== Diaph1, Protein diaphanous homolog 1, Mus musculus (entries 1 to 186 of 373) ==

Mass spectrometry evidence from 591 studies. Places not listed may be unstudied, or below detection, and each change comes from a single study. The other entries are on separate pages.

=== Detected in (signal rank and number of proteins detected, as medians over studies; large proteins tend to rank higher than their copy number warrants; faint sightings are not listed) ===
N9 microglia; #210 of 6300 (1 study)
alveolar macrophages; #170 of 4000 (1 study)
Ba/F3 cells; #260 of 4900 (3 studies, 200 to 400)
blood basophils; #250 of 3700 (1 study)
alveolar type 2 cells; #250 of 3700 (1 study)
mast cells; #340 of 6600 (1 study)
lymph node T cells; #380 of 7000 (1 study)
lung neutrophils; #310 of 4000 (2 studies, 280 to 330)
late 2-cell embryo; #380 of 5200 (2 studies, 370 to 390)
diaphragm; #440 of 6100 (1 study)
Th2 cells; #480 of 7200 (2 studies, 420 to 550)
MII oocytes; #420 of 5200 (3 studies, 400 to 470)
γδT17 cells; #460 of 6100 (1 study)
late 1-cell embryo; #430 of 5200 (2 studies, 420 to 440)
bone marrow inflammatory monocytes; #490 of 6700 (1 study)
bone marrow neutrophils; #390 of 4000 (3 studies, 190 to 1300)
spinal cord macrophages; #580 of 8400 (1 study)
embryo head; #550 of 7400 (1 study)
colon epithelium (Mus musculus with Citrobacter rodentium); #510 of 6300 (1 study)
cortical GFP-negative cells; #450 of 4700 (1 study)
peritoneal exudate cells; #500 of 4700 (1 study)
natural killer cells; #510 of 4600 (1 study)
cytotoxic T cells; #610 of 6600 (5 studies, 510 to 740)
AML cells; #570 of 5600 (1 study)
bone marrow monocytes; #500 of 4100 (1 study)
lung fibroblasts; #670 of 7100 (1 study)
T cells; #630 of 6100 (3 studies, 390 to 860)
activated splenocytes; #600 of 5000 (1 study)
MH22a cells; #710 of 6300 (1 study)
peritoneal mast cells; #620 of 4700 (1 study)
1-cell embryo; #410 of 2000 (2 studies, 390 to 420)
cortical astrocytes; #740 of 6500 (1 study)
lineage-negative bone marrow cells; #580 of 4000 (1 study)
synovial fluid; #410 of 2000 (1 study)
preosteoclasts; #700 of 5600 (1 study)
rectus femoris muscle; #490 of 2700 (1 study)
bone marrow-derived dendritic cells; #510 of 2900 (2 studies, 440 to 580)
bone marrow-derived dendritic cells (Mus musculus with Murine coronavirus); #490 of 2600 (1 study)
4-cell embryo; #400 of 1700 (4 studies, 390 to 450)
Hoxb8-derived macrophages; #710 of 5100 (2 studies, 600 to 810)
8-cell embryo; #440 of 1900 (4 studies, 410 to 630)
LLC cells; #760 of 5500 (1 study)
2-cell embryo; #440 of 1800 (2 studies, 410 to 480)
preMegE bone marrow progenitors; #670 of 4200 (1 study)
metaphase II oocytes; #420 of 1600 (1 study)
immortalized macrophages; #750 of 4900 (1 study)
spleen B cells; #840 of 5900 (2 studies, 830 to 840)
type II pneumocytes; #440 of 1600 (1 study)
B cells; #860 of 6000 (3 studies, 180 to 990)
blood progenitor cells; #1000 of 8300 (1 study)
peritoneal macrophages; #960 of 6800 (1 study)
naive CD4+ T cells; #700 of 3500 (4 studies, 280 to 1300)
gastric epithelial cells; #790 of 4400 (1 study)
CD4+ T cells; #940 of 6100 (9 studies, middle half 550 to 1000)
full-grown oocytes; #690 of 3200 (2 studies, 610 to 770)
reticulocytes; #550 of 2000 (1 study)
hepatoma cells; #1200 of 8600 (1 study)
cortical neurons (Mus musculus with West Nile virus); #870 of 4800 (1 study)
naive CD8+ T cells; #870 of 4700 (2 studies, 720 to 1000)
glomeruli; #1300 of 9700 (1 study)
CD8+ T cells; #1000 of 6500 (15 studies, middle half 740 to 1600)
germinal vesicle oocytes; #800 of 3800 (2 studies, 490 to 1100)
morula; #540 of 1600 (3 studies, 440 to 580)
embryo; #980 of 5400 (2 studies, 700 to 1300)
distal colon; #1000 of 6000 (1 study)
T-cell blasts; #860 of 4100 (1 study)
gastruloids; #980 of 5000 (1 study)
iKras PDAC cells; #990 of 5100 (1 study)
forebrain; #1200 of 7600 (1 study)
NSC-34 cells; #1100 of 6300 (1 study)
soleus muscle; #960 of 4500 (6 studies, 230 to 1300)
activated B cells; #1300 of 7800 (2 studies, 1100 to 1400)
forearm bone; #1200 of 6400 (1 study)
paw skin; #1200 of 6900 (2 studies, 1100 to 1300)
leukemia stem cells; #1200 of 6100 (2 studies, 1100 to 1200)
femur; #1200 of 6200 (1 study)
proximal colon; #1200 of 5900 (1 study)
macrophages; #1100 of 5500 (2 studies, 940 to 1300)
bone marrow-derived macrophages; #900 of 3500 (12 studies, middle half 720 to 1000)
LM3 cells; #1200 of 5800 (1 study)
B16-F10 cells; #1300 of 7400 (1 study)
skin fibroblasts; #1100 of 5400 (1 study)
gonadal white adipocytes; #1400 of 7600 (1 study)
blastocyst; #1000 of 4300 (4 studies, 930 to 1900)
dendritic cells; #370 of 560 (1 study)
Th17 cells; #1100 of 4600 (2 studies, 210 to 2000)
pelvis; #1300 of 6100 (1 study)
blood myeloid cells; #1200 of 6000 (1 study)
spleen; #1300 of 6600 (11 studies, middle half 870 to 1800)
brown adipose tissue; #1300 of 6000 (4 studies, 380 to 2800)
liver sinusoidal endothelial cells; #1300 of 6500 (1 study)
CGR8 cells; #1300 of 6000 (1 study)
MutuDC cells; #1300 of 6400 (1 study)
ileum; #1000 of 3800 (2 studies, 950 to 1100)
preCFU-E bone marrow progenitors; #1100 of 4400 (1 study)
lung; #1300 of 5700 (19 studies, middle half 940 to 1400)
thalamus; #1600 of 8800 (1 study)
thymus; #1500 of 7800 (3 studies, 840 to 2300)
hepatocellular carcinoma tumor; #560 of 1100 (1 study)
colonic mucus; #650 of 1500 (1 study)
CLU177 cells; #1100 of 4100 (1 study)
monocytic MDSCs; #730 of 1900 (1 study)
B16 cells; #1300 of 5600 (1 study)
calvaria; #1200 of 4600 (1 study)
prefrontal cortex; #1300 of 5600 (4 studies, 1100 to 1500)
oocytes; #800 of 2000 (7 studies, 330 to 1900)
C2C12 cells; #1400 of 6100 (2 studies, 1100 to 1600)
bone marrow-derived macrophages (Mus musculus with Mycobacterium avium); #820 of 2100 (1 study)
bone marrow; #1200 of 4400 (4 studies, 600 to 1500)
gastrocnemius muscle; #1100 of 3800 (4 studies, 310 to 1400)
muscle; #1100 of 3500 (2 studies)
posterior presomitic mesoderm; #1600 of 7400 (1 study)
anterior presomitic mesoderm; #1600 of 7500 (1 study)
activated T cells; #890 of 2300 (1 study)
embryonic stem cells; #1300 of 5000 (24 studies, middle half 1000 to 1700)
pancreas; #1600 of 7400 (2 studies, 1500 to 1700)
liver-recruited macrophages; #1300 of 4600 (1 study)
RAW264.7 cells; #1400 of 5100 (4 studies, 970 to 2600)
muscle-tendon junction; #1100 of 3400 (1 study)
cerebral cortex; #1600 of 6500 (10 studies, middle half 1400 to 2800)
cortical thymic epithelial cells; #1000 of 2900 (1 study)
pancreatic cancer organoids; #1400 of 5100 (1 study)
oocytes and preimplantation embryos; #990 of 2600 (1 study)
large intestine; #1700 of 7300 (1 study)
bone marrow pro/pre-B cells; #1300 of 4200 (1 study)
cardiac outflow tract; #1600 of 6200 (1 study)
E0771 cells; #1600 of 6000 (1 study)
sublingual gland; #1300 of 3900 (1 study)
RAW264.7 cells (Mus musculus with Streptococcus suis); #1100 of 2800 (1 study)
kidney abscess (Mus musculus with Staphylococcus aureus); #930 of 2100 (1 study)
colon epithelial cells; #1400 of 4700 (5 studies, 220 to 1800)
flexor digitorum brevis muscle; #850 of 1700 (1 study)
NIH-3T3 cells; #1500 of 4900 (7 studies, 850 to 2100)
somites; #1800 of 7500 (1 study)
intestinal crypts; #1300 of 3800 (2 studies, 1000 to 1600)
BV-2 cells; #1700 of 6100 (4 studies, 960 to 3100)
submandibular gland; #1300 of 3900 (1 study)
small intestine; #1700 of 6000 (2 studies, 910 to 2400)
head; #1600 of 5800 (1 study)
activated CD4+ T cells; #1500 of 4600 (2 studies, 1100 to 1800)
Hoxb8-FL cells; #1100 of 2600 (1 study)
abscess interface (Mus musculus with Staphylococcus aureus); #1000 of 2200 (1 study)
extensor digitorum longus muscle; #1300 of 3400 (2 studies, 950 to 1600)
lung tumor; #1500 of 5000 (2 studies, 1100 to 2000)
pericytes; #1600 of 5000 (1 study)
TtT/GF cells; #980 of 2000 (1 study)
cultured microglia; #1900 of 7000 (1 study)
quadriceps muscle; #1300 of 3100 (3 studies, 660 to 1500)
cornea; #780 of 1100 (1 study)
Hoxb8-derived neutrophils; #1500 of 3900 (1 study)
IMG microglial cells; #2100 of 7700 (2 studies, 1500 to 2600)
lung adenocarcinoma cells; #1800 of 5500 (1 study)
heart left ventricle; #1700 of 5000 (3 studies, 1700 to 2600)
cecum; #1600 of 4200 (1 study)
pluripotent stem cells; #2000 of 7000 (1 study)
fibroblasts; #1900 of 6400 (2 studies, 1400 to 2500)
spinal cord neural stem cells; #1800 of 5400 (1 study)
intestine; #2100 of 7600 (3 studies, 940 to 2600)
kidney medullary cells; #1600 of 4200 (1 study)
epididymal white adipose tissue; #1800 of 5500 (4 studies, 1100 to 3500)
neural stem cells; #1900 of 6000 (2 studies, 1400 to 2500)
cultured hippocampal neurons; #1600 of 4400 (1 study)
colon; #1500 of 3900 (9 studies, middle half 1500 to 1800)
liver; #1800 of 5100 (75 studies, middle half 1200 to 2100)
hepatocytes; #2000 of 6600 (3 studies, 1200 to 4000)
adipose tissue; #2000 of 6500 (1 study)
mini-oocytes; #1900 of 6000 (1 study)
kidney glomerulus; #2300 of 8800 (1 study)
hematopoietic progenitor cells; #2000 of 6600 (1 study)
marginal zone B cells; #1800 of 4900 (1 study)
splenic marginal zone B cells; #1800 of 4900 (1 study)
thoracic aorta; #2300 of 7900 (1 study)
cortex; #1900 of 5400 (2 studies, 1400 to 2300)
intestinal epithelial cells; #2200 of 7300 (1 study)
Neuro-2a cells; #2200 of 7200 (2 studies, 1600 to 2800)
primary neurons; #2500 of 9200 (1 study)
immortalized bone marrow-derived macrophages; #1800 of 4800 (4 studies, 910 to 2400)
visceral adipose tissue; #2100 of 6300 (2 studies)
AML12 cells; #1700 of 4100 (3 studies, 1700 to 1900)
skeletal muscle; #1600 of 3500 (12 studies, middle half 950 to 1800)
osteoclasts; #1600 of 3400 (1 study)
gonadal adipose tissue; #2200 of 6400 (1 study)
lung tumor-derived cells; #1200 of 2000 (1 study)
jejunum; #2000 of 5400 (3 studies, 1600 to 3300)
hypothalamus; #2200 of 6600 (4 studies, 1300 to 3700)
stomach; #2400 of 7700 (3 studies, 1900 to 2900)